**Sus scrofa Trafficking protein particle complex subunit (TRAPPC3) [A0A287AWQ9]**

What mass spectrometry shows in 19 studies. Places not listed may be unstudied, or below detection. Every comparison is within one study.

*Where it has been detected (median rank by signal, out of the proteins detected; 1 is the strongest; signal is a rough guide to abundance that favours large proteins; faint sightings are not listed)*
- pancreatic ductal organoids  rank 1100 of 8300 (1 study)
- sperm  rank 800 of 1500 (2 studies, 670 to 930)
- cerebral cortex  rank 1400 of 4600 (1 study)
- lung  rank 1400 of 4200 (2 studies, 1300 to 1600)
- lung  rank 1600 of 4600 (1 study)
- endometrium  rank 1700 of 5100 (1 study)
- pancreas  rank 1900 of 6500 (2 studies, 1300 to 2500)
- heart left ventricle  rank 1500 of 3500 (1 study)
- caudate nucleus  rank 1800 of 5100 (1 study)
- peripheral blood mononuclear cells  rank 1400 of 2800 (1 study)
- liver  rank 2000 of 5600 (1 study)
- longissimus dorsi muscle  rank 2100 of 5100 (1 study)
- airway leukocytes  rank 1600 of 2400 (1 study)
- kidney  rank 1900 of 3300 (1 study)
- anterior pituitary cells  rank 2800 of 6400 (1 study)
- jejunum  rank 2100 of 3500 (1 study)
- skeletal muscle  rank 2100 of 3000 (1 study)

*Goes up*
- backfat of Ningxiang barrow pigs; 240 days vs 60 days of age: 1.4x (n=3)